**Mus musculus Trim9 E3 ubiquitin-protein ligase TRIM9**

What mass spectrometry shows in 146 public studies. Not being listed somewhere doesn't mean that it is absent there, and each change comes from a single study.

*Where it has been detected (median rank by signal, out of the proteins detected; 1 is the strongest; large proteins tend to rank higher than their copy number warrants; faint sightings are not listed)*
• quadriceps muscle: no. 130 of 4000 (1 study)
• olfactory bulb: no. 790 of 5200 (2 studies, 700 to 880)
• corpus callosum: no. 1200 of 5100 (2 studies, 970 to 1400)
• frontal cortex: no. 1200 of 5400 (2 studies, 760 to 1700)
• thalamus: no. 1900 of 8800 (1 study)
• cerebral cortex: no. 1500 of 5000 (13 studies, middle half 1400 to 1700)
• hippocampal neurons: no. 1900 of 7300 (2 studies, 1400 to 2300)
• cortical GFP-negative cells: no. 1500 of 4700 (1 study)
• striatum: no. 1800 of 5700 (7 studies, 940 to 3000)
• prefrontal cortex: no. 1800 of 5100 (3 studies, 1400 to 2700)
• dentate gyrus: no. 1600 of 3800 (2 studies, 1300 to 1800)
• brain: no. 1900 of 5300 (40 studies, middle half 1400 to 2200)
• hippocampal CA pyramidal cell layer: no. 1600 of 3800 (1 study)
• lens fiber cells: no. 1300 of 2300 (1 study)
• forebrain excitatory neurons: no. 1900 of 4700 (1 study)
• hippocampus: no. 1800 of 4500 (31 studies, middle half 1500 to 2100)
• neural stem cells: no. 1500 of 2700 (2 studies, 930 to 2000)
• hypothalamus: no. 2400 of 6300 (5 studies, 1700 to 3800)
• cortex: no. 2000 of 4200 (1 study)
• primary neurons: no. 3000 of 9200 (1 study)
• cerebellum: no. 2500 of 6300 (6 studies, 1300 to 3000)
• spinal cord: no. 2300 of 5300 (2 studies, 1500 to 3100)
• dentate gyrus granule cell layer: no. 1900 of 3700 (1 study)
• cortical neurons: no. 2300 of 4900 (5 studies, 1700 to 2400)
• mixed forebrain culture: no. 2100 of 3300 (1 study)
• retina: no. 2500 of 4800 (7 studies, 1600 to 3100)
• cortical neurons (Mus musculus with West Nile virus): no. 2800 of 4800 (1 study)
• cultured hippocampal neurons: no. 2700 of 4400 (1 study)
• cortico-hippocampal neurons: no. 2600 of 3800 (1 study)
• NIH-3T3 cells: no. 3500 of 6800 (1 study)
• posterior presomitic mesoderm: no. 3700 of 7400 (1 study)
• anterior presomitic mesoderm: no. 3900 of 7500 (1 study)
• spinal cord stem cell cultures: no. 3100 of 4900 (1 study)
• kidney: no. 4200 of 9000 (2 studies, 3200 to 5300)
• astrocytes: no. 3800 of 6800 (2 studies)
• embryonic stem cells: no. 3800 of 6400 (1 study)
• nucleus accumbens: no. 3500 of 5400 (1 study)
• embryonic cerebral cortex: no. 4100 of 6200 (2 studies, 3500 to 4800)
• forebrain: no. 4600 of 7600 (1 study)
• dorsal root ganglion: no. 5100 of 8800 (2 studies, 4400 to 5800)
• somites: no. 4800 of 7500 (1 study)

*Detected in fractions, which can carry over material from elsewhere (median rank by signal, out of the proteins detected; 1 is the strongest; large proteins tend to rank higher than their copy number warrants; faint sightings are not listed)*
• hippocampus, synaptic membranes: no. 240 of 2900 (1 study)
• cerebellum, synaptic membranes: no. 300 of 3000 (1 study)
• striatum, synaptic membranes: no. 330 of 3000 (1 study)
• prefrontal cortex, synaptic membranes: no. 380 of 3100 (1 study)
• cerebral cortex, synaptoneurosomes: no. 1600 of 8600 (1 study)
• brain, synaptoneurosomes: no. 1200 of 4300 (1 study)
• cerebral cortex, synaptosomes: no. 2200 of 8100 (1 study)

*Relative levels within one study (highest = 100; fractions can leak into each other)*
• brain 100, liver 15, kidney 12
• cerebral cortex 100, hippocampus 82, cerebellum 46
• brain 100, liver 21, kidney 18
• dorsal spinal cord 100, dorsal root ganglion 53, sciatic nerve 22
• fractions of neural stem cells: cytosol 100, whole 32
• posterior presomitic mesoderm 100, anterior presomitic mesoderm 83, somites 42
• frontal cortex 100, hippocampus 93, olfactory bulb 80, striatum 75, down to cerebellum 46

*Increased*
• 4 weeks vs 1 week of age, in brain of C57BL/6J mice: 1.8x (n=9)
• E15.5 vs E14, in neocortex lysate of CD-1 mice: 2.3x (n=3)

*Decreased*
• Slc6a6 (TauT) knockout vs wild type, in Lin-negative leukemia stem cells sorted from spleens of leukemic mice: 9.8x (n=5)

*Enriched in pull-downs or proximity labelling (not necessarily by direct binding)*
• astrocyte TurboID pull-down vs tdTomato control pull-down, both PBS-injected, in streptavidin pull-downs of biotinylated proteins from cortex of adult mice with astrocyte-specific AAV expression: 2.4x (n=3)
• astrocyte TurboID pull-down vs tdTomato control pull-down, both LPS-injected, in streptavidin pull-downs of biotinylated proteins from cortex of adult mice with astrocyte-specific AAV expression: 4.6x (n=3)
• anti-gephyrin DARPin-hFc 27G2 pull-down vs control DARPin E3_5-hFc pull-down, in pull-downs with anti-gephyrin or control binders from cortex and hippocampus lysates of adult C57BL/6J mice: quantified only in DARPin 27G2 (n=3, technical repeats)
• PSD95 turboID vs cytosolic turboID, in streptavidin pull-downs of biotinylated proteins from mouse cortical neurons: 2x (n=2)
• PSD95 turboID vs no turboID, in streptavidin pull-downs of biotinylated proteins from mouse cortical neurons: 7x (n=2)
• Myc-BirA*-TRIM9 deltaRING pull-down vs Myc-BirA* alone, in streptavidin pull-downs of biotinylated proteins from cultured mouse embryonic cortical neurons: 30000x (n=2)
• LysoTag lysosome IP vs mock IP, VPS35 D620N, in anti-HA pull-downs from immortalized mouse embryonic fibroblasts: quantified only in D620N lysosome IP (n=6)
• PSD95 intrabody-TurboID vs control TurboID, wild-type mice, 1 month, in biotinylated proteins captured from hippocampal CA1 pyramidal neurons of mice: 2.9x (n=4)
• PSD95 intrabody-TurboID vs control TurboID, AppNL-G-F mice, 1 month, in biotinylated proteins captured from hippocampal CA1 pyramidal neurons of mice: 2.7x (n=4)
• PSD95 intrabody-TurboID vs control TurboID, wild-type mice, 6 months, in biotinylated proteins captured from hippocampal CA1 pyramidal neurons of mice: 3.4x (n=4)
• PSD95 intrabody-TurboID vs control TurboID, AppNL-G-F mice, 6 months, in biotinylated proteins captured from hippocampal CA1 pyramidal neurons of mice: 3.1x (n=4); this study has 4 more such comparisons
• PSD-targeted TurboID vs no TurboID, in streptavidin pull-downs from somatosensory cortex of Tlx3-Cre mice (layer 5 IT neurons): 27x (n=2)
• PSD-targeted TurboID vs cytoplasmic TurboID, in streptavidin pull-downs from somatosensory cortex of Tlx3-Cre mice (layer 5 IT neurons): 2.3x (n=3)
• PSD-targeted TurboID vs no TurboID, in streptavidin pull-downs from somatosensory cortex of Sim1-Cre mice (layer 5 PT neurons): 20x (n=2)

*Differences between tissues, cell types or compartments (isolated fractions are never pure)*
• brain capillary fraction vs whole brain lysate, in Mus musculus: 2x lower (n=4)
• cerebellum vs frontal cortex, in Mus musculus: 2.2x lower (n=8)
• dorsal spinal cord vs dorsal root ganglia, in Mus musculus: 1.9x higher (n=6)
• kidney vs brain, in Mus musculus: 8.2x lower (n=2)
• kidney vs brain, in Mus musculus: 5.5x lower (n=2)
• liver vs brain, in Mus musculus: 6.6x lower (n=2)
• liver vs brain, in Mus musculus: 4.9x lower (n=2)
• nucleus vs cytosol, in mouse neural stem cells: quantified only in cytosol (n=4)

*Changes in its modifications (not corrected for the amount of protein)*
• T41 phosphorylation (Q8C7M3): P301S (PS19) tauopathy model vs wild type, in brain (anterior left hemisphere) of mice: 1.6x higher (n=4)